**Oryza sativa DAPB1 Probable 4-hydroxy-tetrahydrodipicolinate reductase 1, chloroplastic**

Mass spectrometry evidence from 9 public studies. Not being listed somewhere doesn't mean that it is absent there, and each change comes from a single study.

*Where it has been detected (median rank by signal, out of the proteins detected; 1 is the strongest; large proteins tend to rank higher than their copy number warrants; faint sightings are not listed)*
  seedling; no. 720 of 4200 (1 study)
  leaf; no. 1200 of 6200 (5 studies, 300 to 3300)
  seed; no. 1300 of 6000 (1 study)
  cultured cells; no. 790 of 1900 (1 study)
  shoot; no. 1500 of 4300 (1 study)
  shoot (Oryza sativa with Rhizoctonia solani); no. 1600 of 4300 (1 study)
  leaf (Oryza sativa with Magnaporthe oryzae); no. 1200 of 2300 (1 study)
  anther; no. 1400 of 2000 (1 study)